Title: Proteins from a mouse cDC1 cell line captured by phosphorylated versus non-phosphorylated I6G mutant DNGR-1 tail peptides

DNGR-1 (CLEC9A) is an F-actin-binding C-type lectin receptor of type 1 conventional dendritic cells. Unlike many innate immune receptors, it does not drive dendritic cell activation, at least in vitro. The I6G substitution changes a single residue next to the tail's tyrosine signalling motif and turns the receptor into an activating one. Biotinylated peptides of the mutant tail, tyrosine-phosphorylated or unmodified, were incubated with lysates of a DNGR-1 knockout MuTuDC splenic cDC1 line, taken from untreated and pervanadate-treated cells, and bound proteins were collected on streptavidin beads.

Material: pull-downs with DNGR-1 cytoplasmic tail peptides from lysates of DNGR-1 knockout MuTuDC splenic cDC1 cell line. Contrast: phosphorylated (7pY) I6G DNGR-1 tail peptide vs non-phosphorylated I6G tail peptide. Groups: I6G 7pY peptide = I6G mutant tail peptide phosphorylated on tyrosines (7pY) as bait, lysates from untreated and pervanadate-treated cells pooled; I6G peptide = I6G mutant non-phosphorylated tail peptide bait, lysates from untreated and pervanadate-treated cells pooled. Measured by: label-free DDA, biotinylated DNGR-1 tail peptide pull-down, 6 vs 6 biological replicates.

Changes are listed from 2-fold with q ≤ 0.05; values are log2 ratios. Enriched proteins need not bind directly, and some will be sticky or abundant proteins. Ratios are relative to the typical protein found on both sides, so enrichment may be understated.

Of 246 proteins compared, 20 were enriched.

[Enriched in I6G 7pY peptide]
{"symbol": "PTPN6", "name": "Tyrosine-protein phosphatase non-receptor type 6", "log2 fold change": "+12.8", "same direction in": "6/6", "q": "5e-13"}
{"symbol": "INPP5D", "name": "Phosphatidylinositol 3,4,5-trisphosphate 5-phosphatase 1", "log2 fold change": "+9.1", "same direction in": "6/6", "q": "2e-08"}
{"symbol": "GRB2", "name": "Growth factor receptor-bound protein 2", "log2 fold change": "+9.1", "same direction in": "6/6", "q": "2e-08"}
{"symbol": "PTPN11", "name": "Tyrosine-protein phosphatase non-receptor type 11", "log2 fold change": "+8.9", "same direction in": "6/6", "q": "1e-07"}
{"symbol": "SYK", "name": "Tyrosine-protein kinase SYK", "log2 fold change": "+8.3", "same direction in": "6/6", "q": "5e-06"}
{"symbol": "GNB2", "name": "Guanine nucleotide-binding protein G(I)/G(S)/G(T) subunit beta-2", "log2 fold change": "+4.1", "same direction in": "6/6", "q": "2e-08"}
{"symbol": "GNAI2/GNAI1", "name": "Guanine nucleotide-binding protein G(i) subunit alpha-2", "log2 fold change": "+3.2", "same direction in": "6/6", "q": "2e-06"}
{"symbol": "SHC1", "name": "SHC-transforming protein 1", "log2 fold change": "+3.0", "same direction in": "6/6", "q": 0.007}
{"symbol": "RPS3", "name": "Small ribosomal subunit protein uS3", "log2 fold change": "+2.1", "same direction in": "6/6", "q": "9e-05"}
{"symbol": "RPS20", "name": "Small ribosomal subunit protein uS10", "log2 fold change": "+1.5", "same direction in": "6/6", "q": 0.001}
{"symbol": "CSNK1D", "name": "Casein kinase I isoform delta", "log2 fold change": "+1.3", "same direction in": "4/4", "q": 0.002}
{"symbol": "POLDIP3", "name": "Polymerase delta-interacting protein 3", "log2 fold change": "+1.2", "same direction in": "4/4", "q": 0.009}
{"symbol": "RPS16", "name": "Small ribosomal subunit protein uS9", "log2 fold change": "+1.1", "same direction in": "6/6", "q": 0.001}
{"symbol": "RPL11", "name": "Large ribosomal subunit protein uL5", "log2 fold change": "+1.1", "same direction in": "6/6", "q": 0.009}
{"symbol": "RPS4X", "name": "Small ribosomal subunit protein eS4, X isoform", "log2 fold change": "+1.0", "same direction in": "6/6", "q": 0.002}
{"symbol": "RPS6", "name": "Small ribosomal subunit protein eS6", "log2 fold change": "+1.0", "same direction in": "4/4", "q": 0.04}

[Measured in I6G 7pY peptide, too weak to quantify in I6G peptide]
{"gene": "CSK", "protein": "Tyrosine-protein kinase CSK", "replicates detected": "6/6"}
{"gene": "KCTD12", "protein": "BTB/POZ domain-containing protein KCTD12", "replicates detected": "6/6"}
{"gene": "PLCG2", "protein": "1-phosphatidylinositol 4,5-bisphosphate phosphodiesterase gamma-2", "replicates detected": "6/6"}
{"gene": "LYN", "protein": "Tyrosine-protein kinase Lyn", "replicates detected": "6/6"}

Binding to the phosphorylated mutant tail is dominated by SHP-1, SHIP1, GRB2, SHP-2 and SYK, with SHC1 and heterotrimeric G-protein subunits (GNB2, GNAI2) also enriched. CSK, LYN and PLCG2 were detected only with the phosphorylated peptide. The modest gains of ribosomal proteins most likely reflect nonspecific background in a peptide pull-down. The six replicates per bait are repeat pull-downs from pooled lysates of a single cell line, not independent animals.